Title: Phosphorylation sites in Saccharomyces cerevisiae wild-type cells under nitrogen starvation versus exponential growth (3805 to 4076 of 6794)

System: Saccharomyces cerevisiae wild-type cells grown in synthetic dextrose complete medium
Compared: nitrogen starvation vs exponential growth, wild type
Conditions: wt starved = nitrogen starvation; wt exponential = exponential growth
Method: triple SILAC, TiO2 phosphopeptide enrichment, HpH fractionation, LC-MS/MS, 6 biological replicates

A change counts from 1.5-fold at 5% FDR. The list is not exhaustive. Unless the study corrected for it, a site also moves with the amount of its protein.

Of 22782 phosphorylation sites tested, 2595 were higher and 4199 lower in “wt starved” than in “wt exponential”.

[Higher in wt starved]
Gene name	Site	Accession	Protein name	Fold change	Replicates agreeing	q
DUG1	S93	P43616	Cys-Gly metallodipeptidase DUG1	1.7-fold	3/3	0.0009
LCB3	S18	P47013	Dihydrosphingosine 1-phosphate phosphatase LCB3	1.7-fold	6/6	4e-06
PAN1	T993	P32521	Actin cytoskeleton-regulatory complex protein PAN1	1.7-fold	6/6	5e-06
LAM6	S142	Q08001	Membrane-anchored lipid-binding protein LAM6	1.7-fold	5/6	0.01
GIP4	S462	P39732	GLC7-interacting protein 4	1.7-fold	6/6	2e-06
CRN1	T517	Q06440	Coronin-like protein	1.7-fold	4/4	0.003
INO80	S1477	P53115	Chromatin-remodeling ATPase INO80	1.7-fold	6/6	0.001
PPZ2	S40	P33329	Serine/threonine-protein phosphatase PP-Z2	1.7-fold	6/6	0.003
MYO1	S1040	P08964	Myosin-1	1.7-fold	3/3	0.0009
RGA2	S772	Q06407	Rho-type GTPase-activating protein 2	1.7-fold	6/6	8e-06
PAM1	S732	P37304	Protein PAM1	1.7-fold	4/5	0.02
CIN5	S89	P40917	AP-1-like transcription factor YAP4	1.7-fold	6/6	0.01
TRA1	S200	P38811	SAGA complex/NuA4 acetyltransferase complex subunit TRA1	1.7-fold	6/6	0.006
AFT1	S181	P22149	Iron-regulated transcriptional activator AFT1	1.7-fold	6/6	0.0001
IMP2'	S4	P32351	Sugar utilization regulatory protein IMP2	1.7-fold	6/6	1e-05
HBT1	S856	Q07653	Protein HBT1	1.7-fold	3/3	0.006
HAL5	S279	P38970	Serine/threonine-protein kinase HAL5	1.7-fold	5/5	0.05
SLF1	S42	Q12034	Protein SLF1	1.7-fold	6/6	3e-06
PXL1	T460	P36166	Paxillin-like protein 1	1.7-fold	6/6	0.0005
SKG3	S496	Q06315	Protein SKG3	1.7-fold	5/5	4e-05
PPZ2	S299	P33329	Serine/threonine-protein phosphatase PP-Z2	1.7-fold	6/6	5e-06
ECM21	S308	P38167	Protein ECM21	1.7-fold	5/5	0.002
RTC1	S1089	Q08281	Restriction of telomere capping protein 1	1.7-fold	6/6	3e-06
ATG39	S2	Q06159	Autophagy-related protein 39	1.7-fold	6/6	3e-05
YMR102C	S27	Q03177	WD repeat-containing protein YMR102C	1.7-fold	2/2	0.008
NUT1	S268	P53114	Mediator of RNA polymerase II transcription subunit 5	1.7-fold	6/6	6e-05
TDA9	S603	Q04545	Probable transcription factor TDA9	1.7-fold	4/4	0.003
CPR1	T150	P14832	Peptidyl-prolyl cis-trans isomerase	1.7-fold	5/5	0.002
KSP1	S591	P38691	Serine/threonine-protein kinase KSP1	1.7-fold	4/4	0.0003
UBP1	S755	P25037	Ubiquitin carboxyl-terminal hydrolase 1	1.7-fold	6/6	7e-06
NAP1	S27	P25293	Nucleosome assembly protein	1.7-fold	6/6	2e-05
CYC8	S831	P14922	General transcriptional corepressor CYC8	1.7-fold	3/3	0.002
CTR1	T329	P49573	Copper transport protein CTR1	1.7-fold	5/5	0.005
YPK9	S217	Q12697	Vacuolar cation-transporting ATPase YPK9	1.7-fold	5/5	0.001
VID22	T694	Q05934	Vacuolar import and degradation protein 22	1.7-fold	2/2	0.008
CHS1	S318	P08004	Chitin synthase 1	1.7-fold	6/6	5e-05
ABP140	S26	Q08641	tRNA(Thr) (cytosine(32)-N(3))-methyltransferase	1.7-fold	4/4	0.01
MSB1	S588	P21339	Morphogenesis-related protein MSB1	1.7-fold	4/4	0.0008
HDA2	T195	Q06629	HDA1 complex subunit 2	1.7-fold	3/3	0.0009
SKN7	S51	P38889	Transcription factor SKN7	1.7-fold	6/6	5e-06
TIF3	S242	P34167	Eukaryotic translation initiation factor 4B	1.7-fold	4/4	0.0003
SAP1	S355	P39955	Protein SAP1	1.7-fold	6/6	9e-05
TRS85	S95	P46944	Trafficking protein particle complex III-specific subunit 85	1.7-fold	5/5	0.0006
KRE6	S142	P32486	Beta-glucan synthesis-associated protein KRE6	1.7-fold	6/6	3e-06
ECM21	S1039	P38167	Protein ECM21	1.7-fold	6/6	5e-06
GRS1	S577	P38088	Glycine--tRNA ligase 1, mitochondrial	1.7-fold	2/2	0.008
BOI2	S18	P39969	BEM1-interacting protein 2	1.7-fold	6/6	3e-06
TGL1	S437	P34163	Sterol esterase TGL1	1.7-fold	6/6	0.0005
PDR1	S352	P12383	Transcription factor PDR1	1.7-fold	6/6	3e-05
BAP2	S76	P38084	Leu/Val/Ile amino-acid permease	1.7-fold	6/6	0.001
KIN4	S532	Q01919	Serine/threonine-protein kinase KIN4	1.7-fold	2/2	0.008
CCH1	S151	P50077	Calcium-channel protein CCH1	1.7-fold	4/4	0.002
ECM21	S47 and/or S48	P38167	Protein ECM21	1.7-fold	5/5	6e-05
DGR2	S17	P32330	2-deoxy-glucose resistant protein 2	1.7-fold	2/2	0.009
TEA1	S21	P47988	TY1 enhancer activator	1.7-fold	2/2	0.01
MSB1	S816	P21339	Morphogenesis-related protein MSB1	1.7-fold	6/6	3e-06
YER079W	S194	P40052	Uncharacterized protein YER079W	1.7-fold	6/6	0.004
ZRG8	S354	P40021	Zinc-regulated protein 8	1.7-fold	6/6	3e-06
TOP2	S1307	P06786	DNA topoisomerase 2	1.7-fold	6/6	0.007
WHI4	S251	Q07655	Protein WHI4	1.7-fold	4/5	0.04
FPS1	S599	P23900	Glycerol uptake/efflux facilitator protein	1.7-fold	5/5	6e-05
GLC3	S190	P32775	1,4-alpha-glucan-branching enzyme	1.7-fold	5/5	0.006
LAS17	S588	Q12446	Proline-rich protein LAS17	1.7-fold	6/6	0.0005
KEL1	S97	P38853	Kelch repeat-containing protein 1	1.7-fold	2/2	0.008
PSK1	S677	P31374	Serine/threonine-protein kinase PSK1	1.7-fold	4/4	0.0001
LDB19	S599	Q12502	Protein LDB19	1.7-fold	6/6	1e-05
PHO4	S242	P07270	Phosphate system positive regulatory protein PHO4	1.7-fold	6/6	0.0002
RNR3	S806	P21672	Ribonucleoside-diphosphate reductase large chain 2	1.7-fold	6/6	0.002
SAP1	S415	P39955	Protein SAP1	1.7-fold	5/5	0.002
SSK1	S587	Q07084	Osmolarity two-component system protein SSK1	1.7-fold	6/6	0.0001
ENT3	S227	P47160	Epsin-3	1.7-fold	3/3	0.001
FYV7	S151	Q12247	rRNA-processing protein FYV7	1.7-fold	3/3	0.02
PDR17	T11	P53844	Phosphatidylinositol transfer protein PDR17	1.7-fold	5/5	2e-05
HAP2	S52	P06774	Transcriptional activator HAP2	1.7-fold	6/6	3e-06
RMT2	T61	Q03305	Protein arginine N-methyltransferase 2	1.7-fold	6/6	0.008
AIM21	S104	P40563	Altered inheritance of mitochondria protein 21	1.7-fold	3/3	0.03
UIP4	S205	Q08926	ULP1-interacting protein 4	1.7-fold	6/6	0.0007
CEF1	S342	Q03654	Pre-mRNA-splicing factor CEF1	1.7-fold	6/6	3e-06
GZF3	S330	P42944	Protein GZF3	1.7-fold	3/3	0.001
FAB1	T1945	P34756	1-phosphatidylinositol 3-phosphate 5-kinase FAB1	1.7-fold	6/6	0.007
FOL2	S23	P51601	GTP cyclohydrolase 1	1.7-fold	5/5	2e-05
ASG1	T200	P40467	Activator of stress genes 1	1.7-fold	6/6	1e-05
KRE6	S148	P32486	Beta-glucan synthesis-associated protein KRE6	1.7-fold	4/4	0.004
PNP1	S2	Q05788	Purine nucleoside phosphorylase	1.7-fold	2/2	0.008
CPA1	S390	P07258	Carbamoyl phosphate synthase arginine-specific small chain	1.7-fold	3/3	0.0009
NVJ1	S182	P38881	Nucleus-vacuole junction protein 1	1.7-fold	2/2	0.008
CLU1	S1222	Q03690	Clustered mitochondria protein 1	1.7-fold	5/5	9e-05
ZRG8	T220	P40021	Zinc-regulated protein 8	1.7-fold	2/2	0.008
APL5	T930	Q08951	AP-3 complex subunit delta	1.7-fold	6/6	2e-05
SRP101	S271	P32916	Signal recognition particle receptor subunit alpha homolog	1.7-fold	5/5	9e-05
AIM3	S669	P38266	Altered inheritance of mitochondria protein 3	1.7-fold	6/6	7e-05
LDB17	S435	Q12342	Protein LDB17	1.7-fold	5/5	0.0002
TOD6	S333	P34219	Transcriptional regulatory protein TOD6	1.7-fold	6/6	5e-06
YER079W	S197	P40052	Uncharacterized protein YER079W	1.6-fold	5/5	0.001
CAD1	S151	P24813	AP-1-like transcription factor YAP2	1.6-fold	2/2	0.008
KIN4	S773	Q01919	Serine/threonine-protein kinase KIN4	1.6-fold	6/6	0.0003
SPB1	T347	P25582	27S pre-rRNA (guanosine(2922)-2'-O)-methyltransferase	1.6-fold	2/2	0.008
IRA2	S919	P19158	Inhibitory regulator protein IRA2	1.6-fold	3/3	0.04
SEC7	S434	P11075	ADP-ribosylation factor guanine nucleotide-exchange factor SEC7	1.6-fold	5/6	0.04
PRK1	S634	P40494	Actin-regulating kinase PRK1	1.6-fold	5/5	0.01
ENT4	S176	Q07872	Epsin-4	1.6-fold	2/2	0.02
PAN1	S1003	P32521	Actin cytoskeleton-regulatory complex protein PAN1	1.6-fold	6/6	2e-05
TMC1	S54	Q08422	AN1-type zinc finger protein TMC1	1.6-fold	6/6	8e-06
YPR084W	S124	Q06821	Uncharacterized protein YPR084W	1.6-fold	3/3	0.001
MET1	S282	P36150	Uroporphyrinogen-III C-methyltransferase	1.6-fold	5/5	0.0002
BIT2	S13	P38346	Probable target of rapamycin complex 2 subunit BIT2	1.6-fold	4/4	0.004
TKL1	S317	P23254	Transketolase 1	1.6-fold	3/3	0.007
VPS54	S69	Q12071	Vacuolar protein sorting-associated protein 54	1.6-fold	6/6	3e-06
LRG1	S605	P35688	Rho-GTPase-activating protein LRG1	1.6-fold	6/6	4e-05
TEM1	S232	P38987	Protein TEM1	1.6-fold	5/5	0.05
ACE2	S399	P21192	Metallothionein expression activator	1.6-fold	5/6	0.03
SOK1	S258	P40317	Protein SOK1	1.6-fold	3/3	0.001
EFT1	S577	P32324	Elongation factor 2	1.6-fold	5/6	0.009
YDL206W	S421	Q12424	Putative cation exchanger YDL206W	1.6-fold	6/6	9e-06
CHD1	S1361	P32657	Chromo domain-containing protein 1	1.6-fold	2/2	0.008
MDS3	S1184	P53094	Negative regulator of sporulation MDS3	1.6-fold	6/6	1e-05
ZRG8	S221	P40021	Zinc-regulated protein 8	1.6-fold	6/6	3e-06
FUN12	S305	P39730	Eukaryotic translation initiation factor 5B	1.6-fold	2/2	0.008
CHS3	S607	P29465	Chitin synthase 3	1.6-fold	4/4	0.0003
KIC1	S724	P38692	Serine/threonine-protein kinase KIC1	1.6-fold	6/6	8e-05
ENO2	S138	P00925	Enolase 2	1.6-fold	3/3	0.004
SPN1	S40	Q06505	Transcription factor SPN1	1.6-fold	6/6	0.001
APA1	T60	P16550	Protein APA1	1.6-fold	6/6	5e-05
YBR287W	S231	P38355	Uncharacterized transporter YBR287W	1.6-fold	6/6	0.0008
IGO1	S64	P53897	mRNA stability protein IGO1	1.6-fold	6/6	4e-06
PNS1	S63	Q12412	Protein PNS1	1.6-fold	6/6	7e-06
ETT1	S30	Q08421	Enhancer of translation termination 1	1.6-fold	6/6	5e-06
NBA1	S322	Q08229	Protein NBA1	1.6-fold	4/5	0.04
ELP4	S222	Q02884	Elongator complex protein 4	1.6-fold	6/6	7e-06
YCR016W	S21	P25617	Uncharacterized protein YCR016W	1.6-fold	6/6	3e-06
YLR149C	S651	Q99296	Uncharacterized protein YLR149C	1.6-fold	3/3	0.001
REP2	S252	P03872	Partitioning protein REP2	1.6-fold	2/2	0.008
SCP160	S1124	P06105	Protein SCP160	1.6-fold	6/6	0.05
JSN1	S951	P47135	Protein JSN1	1.6-fold	6/6	3e-06
UTP23	S186	Q12339	rRNA-processing protein UTP23	1.6-fold	5/5	2e-05
CAF130	S623	P53280	Protein CAF130	1.6-fold	4/4	0.0001

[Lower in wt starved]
Gene	Residue	Accession	Description	Fold change	Replicates agreeing	q
ROX1	S260	P25042	Repressor ROX1	2.2-fold	4/4	0.0001
ACP1	S27	P32463	Acyl carrier protein, mitochondrial	2.2-fold	2/2	0.008
ALK1	S406	P43633	Serine/threonine-protein kinase Haspin homolog ALK1	2.2-fold	4/4	0.002
FKH2	S833	P41813	Fork head protein homolog 2	2.2-fold	6/6	6e-07
BUD21	S79	Q08492	U3 small nucleolar RNA-associated protein 16	2.2-fold	5/5	9e-05
CLB1	S137	P24868	G2/mitotic-specific cyclin-1	2.2-fold	6/6	7e-05
HEH2	S221	Q03281	Inner nuclear membrane protein HEH2	2.2-fold	6/6	2e-05
NSR1	S131	P27476	Nuclear localization sequence-binding protein	2.2-fold	2/2	0.004
YBR138C	S97	P38277	Uncharacterized protein YBR138C	2.2-fold	5/5	1e-05
CYR1	S554	P08678	Adenylate cyclase	2.2-fold	6/6	0.0001
PPS1	T642	P38148	Dual specificity protein phosphatase PPS1	2.2-fold	6/6	2e-06
NUP1	S25	P20676	Nucleoporin NUP1	2.2-fold	6/6	2e-06
ATG26	S55	Q06321	Sterol 3-beta-glucosyltransferase	2.2-fold	3/3	0.002
SWI3	T176	P32591	SWI/SNF complex subunit SWI3	2.2-fold	6/6	4e-05
GIS3	S255	Q12418	Protein GIS3	2.2-fold	4/4	0.02
TOP2	S1252	P06786	DNA topoisomerase 2	2.2-fold	5/5	0.0003
NPR1	S288	P22211	Nitrogen permease reactivator protein	2.2-fold	3/3	0.001
MPS1	S277	P54199	Serine/threonine-protein kinase MPS1	2.2-fold	2/2	0.004
ASH1	S294	P34233	Transcriptional regulatory protein ASH1	2.2-fold	4/4	0.001
GCD11	S121	P32481	Eukaryotic translation initiation factor 2 subunit gamma	2.2-fold	4/4	0.001
PLM2	S74	Q04383	Protein PLM2	2.2-fold	3/3	0.002
YEH2	S107	Q07950	Sterol esterase 2	2.2-fold	5/5	9e-06
LDB19	S384	Q12502	Protein LDB19	2.2-fold	3/3	0.004
FAR11	S18	P53917	Factor arrest protein 11	2.2-fold	6/6	1e-05
PHO23	S264	P50947	Transcriptional regulatory protein PHO23	2.2-fold	2/2	0.004
SPC105	T60	P53148	Outer kinetochore KNL1 complex subunit SPC105	2.2-fold	6/6	0.0005
GVP36	S114	P40531	Protein GVP36	2.2-fold	6/6	0.0002
RVS161	S2	P25343	Reduced viability upon starvation protein 161	2.2-fold	6/6	2e-06
NUP2	S224	P32499	Nucleoporin NUP2	2.2-fold	3/3	0.0006
ENP2	S465	P48234	Ribosome biogenesis protein ENP2	2.2-fold	4/4	0.004
TRK2	S168	P28584	Low-affinity potassium transport protein	2.2-fold	2/2	0.004
BNI4	S560	P53858	Protein BNI4	2.2-fold	6/6	0.0004
BCK1	S900	Q01389	Serine/threonine-protein kinase BCK1/SLK1/SSP31	2.2-fold	3/3	0.01
NUP1	S11	P20676	Nucleoporin NUP1	2.2-fold	6/6	0.0009
YDR042C	S175	Q03205	Uncharacterized protein YDR042C	2.2-fold	4/4	0.003
SKY1	S453	Q03656	Serine/threonine-protein kinase SKY1	2.2-fold	6/6	9e-07
SPC110	T30	P32380	Spindle pole body component 110	2.2-fold	2/2	0.004
NAM8	S2	Q00539	Protein NAM8	2.2-fold	3/3	0.0003
MIX17	S12	Q03667	Mitochondrial intermembrane space cysteine motif-containing protein MIX17	2.2-fold	4/4	0.004
YLR257W	T68	Q06146	Uncharacterized protein YLR257W	2.2-fold	6/6	6e-07
BEM2	S382	P39960	GTPase-activating protein BEM2/IPL2	2.2-fold	3/3	0.0008
BUD4	S463	P47136	Bud site selection protein 4	2.2-fold	3/3	0.03
KCH1	S409	P47114	Low affinity K(+) transporter 1	2.2-fold	4/4	0.04
PMD1	S850	P32634	Negative regulator of sporulation PMD1	2.2-fold	6/6	6e-07
SRC1	S99	Q03707	Inner nuclear membrane protein SRC1	2.2-fold	6/6	0.0004
ECM22	S387	Q05958	Sterol regulatory element-binding protein ECM22	2.2-fold	3/3	0.01
INP53	T1105	Q12271	Polyphosphatidylinositol phosphatase INP53	2.2-fold	5/5	7e-05
SIP1	S388	P32578	SNF1 protein kinase subunit beta-1	2.2-fold	4/4	0.002
THI7	T575	Q05998	Thiamine transporter	2.2-fold	4/4	0.0005
SKI6	S63	P46948	Exosome complex component SKI6	2.2-fold	2/2	0.04
STE20	S289	Q03497	Serine/threonine-protein kinase STE20	2.2-fold	4/4	3e-05
MIC10	S2	Q96VH5	MICOS complex subunit MIC10	2.2-fold	2/2	0.004
IRC8	T182	P47046	Uncharacterized protein IRC8	2.2-fold	2/2	0.004
AGE2	S231	P40529	ADP-ribosylation factor GTPase-activating protein effector protein 2	2.2-fold	6/6	5e-06
PEX21	S8	P50091	Peroxisomal protein PEX21	2.2-fold	5/5	0.0002
BDF2	S273	Q07442	Bromodomain-containing factor 2	2.2-fold	6/6	3e-06
LTE1	T705	P07866	Guanine nucleotide exchange factor LTE1	2.2-fold	6/6	0.0001
VIK1	S70	Q12045	Spindle pole body-associated protein VIK1	2.2-fold	2/2	0.004
KIC1	T645	P38692	Serine/threonine-protein kinase KIC1	2.2-fold	2/2	0.004
SOL1	S45	P50278	6-phosphogluconolactonase-like protein 1	2.2-fold	4/4	4e-05
YML037C	S252	Q03703	Uncharacterized protein YML037C	2.2-fold	5/6	0.04
CYK3	S129	Q07533	Cytokinesis protein 3	2.2-fold	6/6	9e-06
NET1	S789	P47035	Nucleolar protein NET1	2.2-fold	2/2	0.004
ENT3	S180	P47160	Epsin-3	2.2-fold	3/3	0.0006
YDR109C	S579	Q04585	D-ribulokinase YDR109C	2.2-fold	3/3	0.04
GLN3	S251	P18494	Nitrogen regulatory protein GLN3	2.1-fold	5/5	0.0002
TEC1	T401	P18412	Ty transcription activator TEC1	2.1-fold	3/3	0.007
ZPR1	S262	P53303	Zinc finger chaperone ZPR1	2.1-fold	6/6	2e-05
ORM1	S36	P53224	Protein ORM1	2.1-fold	6/6	0.02
MRC1	S622	P25588	Mediator of replication checkpoint protein 1	2.1-fold	4/4	0.0007
SBE2	S569	P42223	Protein SBE2	2.1-fold	2/2	0.004
DAL81	S877	P21657	Transcriptional activator protein DAL81	2.1-fold	3/3	0.01
TPS3	S159	P38426	Trehalose synthase complex regulatory subunit TPS3	2.1-fold	5/6	0.04
EBP2	T322	P36049	rRNA-processing protein EBP2	2.1-fold	3/3	0.003
SWE1	S215	P32944	Mitosis inhibitor protein kinase SWE1	2.1-fold	2/2	0.004
VIP1	S164	Q06685	Inositol hexakisphosphate and diphosphoinositol-pentakisphosphate kinase	2.1-fold	6/6	7e-05
RRP5	S20	Q05022	rRNA biogenesis protein RRP5	2.1-fold	5/5	4e-06
MIG2	S206	P53035	Regulatory protein MIG2	2.1-fold	6/6	0.004
SIS2	T233	P36024	Phosphopantothenoylcysteine decarboxylase subunit SIS2	2.1-fold	6/6	1e-05
AVT4	S181	P50944	Vacuolar amino acid transporter 4	2.1-fold	6/6	0.002
ZDS1	S307	P50111	Protein ZDS1	2.1-fold	6/6	2e-06
HBT1	S661	Q07653	Protein HBT1	2.1-fold	3/3	0.0004
REG1	S402	Q00816	Resistance to glucose repression protein 1	2.1-fold	6/6	3e-06
RRP3	S43	P38712	ATP-dependent rRNA helicase RRP3	2.1-fold	6/6	0.01
BNI5	S278	P53890	Bud neck protein 5	2.1-fold	5/5	0.02
VPS51	S88	P36116	Vacuolar protein sorting-associated protein 51	2.1-fold	3/3	0.004
NUP159	S441	P40477	Nucleoporin NUP159	2.1-fold	2/2	0.004
TGL4	S725	P36165	Triacylglycerol lipase 4	2.1-fold	5/5	0.009
GRH1	S355	Q04410	GRASP65 homolog protein 1	2.1-fold	6/6	0.01
FRT1	T407	Q99332	Protein HPH1	2.1-fold	2/2	0.004
RFA2	T3	P26754	Replication factor A protein 2	2.1-fold	3/3	0.003
SPC105	S353	P53148	Outer kinetochore KNL1 complex subunit SPC105	2.1-fold	2/2	0.004
TPS3	S161	P38426	Trehalose synthase complex regulatory subunit TPS3	2.1-fold	6/6	0.0001
CDC1	S7	P40986	Cell division control protein 1	2.1-fold	5/5	0.03
TFA2	S21	P36145	Transcription initiation factor IIE subunit beta	2.1-fold	4/4	0.0007
ICS2	S212	P38284	Increased copper sensitivity protein 2	2.1-fold	6/6	4e-05
SSD1	S267	P24276	Protein SSD1	2.1-fold	6/6	6e-07
PKC1	S567	P24583	Protein kinase C-like 1	2.1-fold	2/2	0.004
RAD54	T132	P32863	DNA repair and recombination protein RAD54	2.1-fold	5/5	1e-05
SSK2	S1444	P53599	MAP kinase kinase kinase SSK2	2.1-fold	3/3	0.004
OSH3	S88	P38713	Oxysterol-binding protein homolog 3	2.1-fold	2/2	0.004
PIB2	S270	P53191	Glutamine sensor PIB2	2.1-fold	6/6	0.01
NUP159	S735	P40477	Nucleoporin NUP159	2.1-fold	6/6	2e-06
MRC1	S969	P25588	Mediator of replication checkpoint protein 1	2.1-fold	4/4	0.002
FPK1	S331	P53739	Flippase kinase 1	2.1-fold	3/3	0.0006
YBR138C	S198	P38277	Uncharacterized protein YBR138C	2.1-fold	6/6	2e-05
GDS1	S359	P41913	Protein GDS1	2.1-fold	6/6	2e-05
GIS1	S672	Q03833	Transcriptional activator/repressor GIS1	2.1-fold	2/2	0.004
TGL1	T540	P34163	Sterol esterase TGL1	2.1-fold	5/5	0.004
CUE5	S244	Q08412	Ubiquitin-binding protein CUE5	2.1-fold	6/6	3e-05
SHS1	S486	Q07657	Seventh homolog of septin 1	2.1-fold	6/6	2e-05
PRM5	S115	P40476	Pheromone-regulated membrane protein 5	2.1-fold	5/5	0.001
NPR2	S366	P39923	Nitrogen permease regulator 2	2.1-fold	6/6	0.002
BNI5	T280	P53890	Bud neck protein 5	2.1-fold	6/6	0.01
PEX5	S25	P35056	Peroxisomal targeting signal receptor	2.1-fold	6/6	2e-06
AIM44	T751	Q99299	Altered inheritance of mitochondria protein 44	2.1-fold	6/6	1e-05
GLN3	T370	P18494	Nitrogen regulatory protein GLN3	2.1-fold	6/6	4e-05
SAK1	T1128	P38990	SNF1-activating kinase 1	2.1-fold	3/3	0.0004
SEC31	S836	P38968	Protein transport protein SEC31	2.1-fold	6/6	6e-07
GIC1	S173	P38785	GTPase-interacting component 1	2.1-fold	6/6	6e-05
YML053C	S62	Q04978	Uncharacterized protein YML053C	2.1-fold	4/4	0.02
PRE7	S104	P23724	Proteasome subunit beta type-6	2.1-fold	2/2	0.004
YGR126W	T185	P53274	Uncharacterized protein YGR126W	2.1-fold	2/2	0.004
NUP2	S284	P32499	Nucleoporin NUP2	2.1-fold	6/6	0.007
CKB1	S14	P43639	Casein kinase II subunit beta	2.1-fold	6/6	6e-06
CKB1	S15	P43639	Casein kinase II subunit beta	2.1-fold	6/6	6e-06
HRK1	T120	Q08732	Serine/threonine-protein kinase HRK1	2.1-fold	6/6	6e-06
STB1	S413	P42845	Protein STB1	2.1-fold	6/6	1e-06
RIX7	S158	Q07844	Ribosome biogenesis ATPase RIX7	2.1-fold	5/5	0.004
TPO4	T46	Q12256	Polyamine transporter 4	2.1-fold	2/2	0.004
HLR1	S53	Q04429	Protein HLR1	2.1-fold	5/5	0.006
MIA40	S372	P36046	Mitochondrial intermembrane space import and assembly protein 40	2.1-fold	6/6	0.01
MIL1	T429	P43564	Probable lipase MIL1	2.1-fold	6/6	0.001
SGO1	S148	Q08490	Shugoshin	2.1-fold	6/6	2e-06
ZRG8	S174	P40021	Zinc-regulated protein 8	2.1-fold	3/3	0.003
SFB3	S101	P38810	SED5-binding protein 3	2.1-fold	6/6	3e-05